Homo sapiens CACTIN – Splicing factor Cactin (entries 1 to 151 of 303)

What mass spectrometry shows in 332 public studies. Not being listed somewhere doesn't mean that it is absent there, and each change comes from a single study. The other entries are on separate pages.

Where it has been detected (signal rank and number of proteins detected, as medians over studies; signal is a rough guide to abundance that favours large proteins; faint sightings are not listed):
NLF cells  rank 330 of 3600 (1 study)
BE(2)-C cells  rank 370 of 3500 (1 study)
SK-MEL-239 cells  rank 690 of 4700 (1 study)
soleus muscle  rank 1100 of 5800 (1 study)
T-REx-293 cells  rank 1500 of 8900 (1 study)
low-grade serous ovarian cancer cells  rank 1200 of 3400 (1 study)
TIG-3 cells  rank 1700 of 6700 (1 study)
RC-K8 cells  rank 2000 of 7800 (1 study)
T-ALL cells  rank 1600 of 4800 (2 studies, 170 to 3000)
cervical squamous cell carcinoma cells  rank 1800 of 6300 (1 study)
iPSC-derived macrophages  rank 2200 of 9100 (1 study)
A673 cells  rank 1900 of 6300 (1 study)
K029A cells  rank 2000 of 6600 (1 study)
prostate cancer organoids  rank 2100 of 7100 (1 study)
KYSE-270 cells  rank 2300 of 8300 (1 study)
Hs 578T cells  rank 1900 of 5500 (1 study)
NALM-6 cells  rank 2400 of 8100 (1 study)
AML cells  rank 2100 of 6200 (2 studies, 1800 to 2500)
MOLT-4 cells  rank 2100 of 5600 (2 studies, 1800 to 2500)
SNU-C5 cells (Homo sapiens with Escherichia coli)  rank 2700 of 9100 (1 study)
EBC-1 cells  rank 2500 of 7100 (1 study)
1BR3-hTERT cells  rank 2600 of 7400 (1 study)
SNU-C5 cells  rank 2700 of 8000 (1 study)
SU.86.86 cells  rank 2800 of 7900 (1 study)
NCI-H929 cells  rank 2900 of 8500 (1 study)
JJN-3 cells  rank 3000 of 8400 (1 study)
NCI-H1568 cells  rank 2800 of 7200 (1 study)
TEX cells  rank 2700 of 6800 (1 study)
KM12L4a cells  rank 2500 of 5600 (1 study)
HL-60 cells  rank 2500 of 5600 (2 studies, 2100 to 2800)
GSC456 glioblastoma stem cells  rank 2800 of 7000 (1 study)
OPM-2 cells  rank 3000 of 8100 (1 study)
OECM-1 cells  rank 2700 of 6700 (1 study)
mammary xenograft tumor (Homo sapiens with Mus musculus)  rank 3000 of 8100 (1 study)
HFFF2 cells (Homo sapiens with Human betaherpesvirus 5)  rank 2800 of 6800 (1 study)
peripheral blood leukemia cells  rank 2600 of 5600 (2 studies, 1600 to 3600)
LS180 cells  rank 3600 of 11000 (1 study)
iPSC-derived neuronal cells  rank 3000 of 7600 (1 study)
OV231 cells  rank 3000 of 7200 (1 study)
MM.1S cells  rank 2900 of 6900 (4 studies, 2400 to 4200)
A549-ACE2 cells (Homo sapiens with Severe acute respiratory syndrome coronavirus 2)  rank 2800 of 6300 (1 study)
HFFF-TERT fibroblasts (Homo sapiens with human cytomegalovirus)  rank 2700 of 5800 (1 study)
iPSC-derived microglia  rank 2900 of 6500 (1 study)
MEL202 R625G-DEG cells  rank 3300 of 7900 (1 study)
dermal microvascular endothelial cells  rank 3000 of 6500 (1 study)
colon cancer cells  rank 2900 of 6100 (1 study)
OCI-Ly1 cells  rank 3300 of 7900 (1 study)
KBM-7 cells  rank 3300 of 7500 (1 study)
MRC-5 cells  rank 2200 of 3500 (1 study)
U-937 cells  rank 3000 of 6400 (3 studies, 2100 to 4000)
HCT116 cells  rank 3100 of 6700 (13 studies, middle half 2700 to 3700)
patient-derived glioblastoma cells  rank 2500 of 4100 (1 study)
BT-549 cells  rank 3000 of 6100 (2 studies, 2900 to 3100)
PEO1 cells  rank 3000 of 6300 (1 study)
N/TERT-1 keratinocytes  rank 3200 of 6900 (1 study)
RKO cells  rank 3300 of 7100 (4 studies, 2500 to 4400)
MD55A3 cells  rank 3400 of 7700 (1 study)
hTERT RPE-1 cells  rank 3400 of 7800 (2 studies, 2700 to 4100)
HFFF-TERT fibroblasts (Homo sapiens with Human betaherpesvirus 5)  rank 3300 of 7000 (2 studies, 2600 to 4000)
THP-1 macrophages (Homo sapiens with Vaccinia virus)  rank 3300 of 7200 (1 study)
tumor pericytes  rank 2900 of 5600 (1 study)
THP-1 macrophages  rank 3300 of 7100 (1 study)
Ewing sarcoma cells  rank 3400 of 7300 (1 study)
embryonic stem cells  rank 3800 of 9000 (3 studies, 3800 to 4200)
LP-1 cells  rank 3600 of 8100 (1 study)
HaCaT cells (Homo sapiens with Human alphaherpesvirus 1)  rank 3000 of 5800 (1 study)
lentoid bodies  rank 3700 of 8700 (1 study)
ARPE-19 cells  rank 3700 of 8300 (1 study)
KMS-34 cells  rank 2800 of 4700 (1 study)
Calu-3 cells (Homo sapiens with Severe acute respiratory syndrome coronavirus 2)  rank 3500 of 7400 (1 study)
COR-L24 cells  rank 3800 of 8500 (1 study)
A549 cells (Homo sapiens with Simian adenovirus Y25 with Severe acute respiratory syndrome coronavirus 2)  rank 3300 of 6400 (1 study)
HT-29 cells  rank 3600 of 7500 (3 studies, 2200 to 6100)
NT2-D1 cells  rank 2900 of 5000 (1 study)
Hep3B2.1-7 cells  rank 3400 of 6600 (1 study)
A549-ACE2 cells  rank 3300 of 6000 (2 studies, 2800 to 3800)
A549 cells (Homo sapiens with Influenza A virus)  rank 4000 of 8800 (2 studies, 3700 to 4300)
OVCAR-3 cells  rank 3600 of 7300 (1 study)
A375 cells  rank 3900 of 8000 (4 studies, 2700 to 5600)
143B cells  rank 2900 of 4500 (1 study)
HFFF2 cells  rank 3500 of 6700 (1 study)
MDA-MB-231-LM2 cells  rank 3300 of 5600 (1 study)
T47D cells  rank 3000 of 4800 (1 study)
451Lu cells  rank 2700 of 4000 (1 study)
D283 Med cells  rank 4300 of 9600 (1 study)
neural progenitor cells  rank 3800 of 7500 (2 studies, 3000 to 4600)
HLE-B3 cells  rank 3000 of 4600 (1 study)
MEG-01 cells  rank 3800 of 7400 (1 study)
SK-MEL-28 cells  rank 4600 of 11000 (1 study)
U2OS cells  rank 3800 of 7400 (5 studies, 1400 to 5800)
SNU-423 cells  rank 3600 of 6600 (1 study)
Jurkat cells  rank 3600 of 6500 (9 studies, middle half 2800 to 4000)
U1 cells (Homo sapiens with Human immunodeficiency virus 1)  rank 3600 of 6400 (1 study)
MIA PaCa-2 cells  rank 3700 of 6800 (5 studies, 2600 to 4700)
HaCaT cells  rank 3800 of 7100 (2 studies, 3100 to 4500)
HFFF-TERT fibroblasts  rank 3800 of 6900 (2 studies, 3700 to 3800)
cancer cell lines  rank 3800 of 6900 (2 studies, 3200 to 4400)
fibroblasts (Homo sapiens with human cytomegalovirus)  rank 3700 of 6600 (1 study)
cultured cancer cells  rank 4200 of 8300 (1 study)
KM12 cells  rank 3400 of 5500 (2 studies, 2600 to 4100)
1321N1 cells  rank 4800 of 11000 (1 study)
induced pluripotent stem cells  rank 4100 of 8000 (5 studies, 2700 to 5500)
SH-SY5Y cells  rank 4100 of 8000 (10 studies, middle half 3500 to 5200)
HPAC cells  rank 3600 of 6100 (1 study)
HFFF-TERT fibroblasts (Homo sapiens with Vaccinia virus)  rank 3800 of 6900 (2 studies, 3800 to 3900)
OV81.2 cells  rank 3900 of 7200 (1 study)
TT cells  rank 4200 of 8100 (1 study)
SW620 cells  rank 4100 of 7900 (1 study)
RPMI-8226 cells  rank 3600 of 6200 (2 studies, 3300 to 4000)
DLD-1 cells  rank 4100 of 7800 (4 studies, 1600 to 6600)
SW1990 cells  rank 3900 of 7000 (1 study)
THP-1 cells  rank 3600 of 5900 (5 studies, 990 to 3800)
PANC-1 cells  rank 3900 of 6800 (2 studies, 3600 to 4200)
head and neck squamous cell carcinoma tumor  rank 4500 of 9200 (1 study)
MDA-MB-231 cells  rank 3800 of 6500 (10 studies, middle half 3400 to 4500)
HEK293T cells (Homo sapiens with Severe acute respiratory syndrome coronavirus 2)  rank 3400 of 5200 (1 study)
UM-UC-3 cells  rank 3400 of 5200 (1 study)
peripheral blood AML blasts  rank 3500 of 5500 (1 study)
MCF7 cells  rank 4100 of 7500 (8 studies, middle half 3800 to 4600)
Flp-In T-REx 293 cells  rank 4300 of 8300 (1 study)
Huh7 cells (Homo sapiens with Severe acute respiratory syndrome coronavirus 2)  rank 4100 of 7600 (1 study)
A431 cells  rank 4200 of 8000 (2 studies, 3600 to 4800)
NCI-H1975 cells  rank 4200 of 7900 (1 study)
MCF10A cells  rank 3500 of 5600 (1 study)
astrocytes (Homo sapiens with Severe acute respiratory syndrome coronavirus 2)  rank 3500 of 5600 (1 study)
kidney tubular epithelial cells  rank 4500 of 9200 (1 study)
K562 cells  rank 4100 of 7500 (11 studies, middle half 3000 to 4700)
Huh7 cells  rank 4200 of 7600 (7 studies, 2600 to 4900)
HEK293T cells  rank 4100 of 7200 (16 studies, middle half 3500 to 4700)
293T cells  rank 4200 of 7600 (1 study)
SUM159PT cells  rank 3900 of 6400 (3 studies, 3500 to 4500)
cerebral organoids  rank 4300 of 7800 (1 study)
Huh7 cells (Homo sapiens with SARS coronavirus)  rank 3900 of 6500 (1 study)
293T cells (Homo sapiens with Severe acute respiratory syndrome coronavirus 2)  rank 4200 of 7600 (1 study)
HEK293 cells  rank 4100 of 7100 (15 studies, middle half 3700 to 4700)
mesenchymal stem cells  rank 4100 of 6900 (2 studies, 3300 to 4900)
A549 cells  rank 4100 of 6700 (10 studies, middle half 3400 to 4400)
JeKo-1 cells  rank 3700 of 5500 (1 study)
HAP1 cells  rank 4200 of 7200 (8 studies, middle half 3900 to 4500)
AMO-1 cells  rank 3600 of 5300 (1 study)
Ramos cells  rank 4000 of 6600 (1 study)
medulloblastoma  rank 4200 of 7200 (1 study)
cancer-associated fibroblasts  rank 4000 of 6400 (1 study)
U-87 MG cells  rank 4500 of 7900 (2 studies, 4400 to 4700)
NCI-H2030 cells  rank 4600 of 7900 (1 study)
A549-ACE2 cells (Homo sapiens with Severe acute respiratory syndrome-related coronavirus)  rank 3900 of 5700 (1 study)
astrocytes (Homo sapiens with Human immunodeficiency virus 1 with Severe acute respiratory syndrome coronavirus 2)  rank 3800 of 5600 (1 study)
SK-MEL-147 cells  rank 4600 of 8000 (1 study)
cultured breast cell line  rank 4300 of 6900 (1 study)
giant cell tumor of bone cells  rank 4300 of 7000 (1 study)
CD4+ T cells  rank 4500 of 7700 (2 studies, 4000 to 5100)